**rpl22 Large ribosomal subunit protein uL22c in Phaeodactylum tricornutum**

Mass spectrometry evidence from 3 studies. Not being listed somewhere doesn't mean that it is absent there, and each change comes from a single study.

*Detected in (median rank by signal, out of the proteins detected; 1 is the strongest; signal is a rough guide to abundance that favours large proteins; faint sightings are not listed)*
cultured cells  #580 of 2400 (3 studies, 420 to 1200)
cultured cells (Phaeodactylum tricornutum with Rhodophyticola sp.)  #1200 of 4600 (1 study)
cultured cells (Phaeodactylum tricornutum with Marinobacter sp.)  #1400 of 4300 (1 study)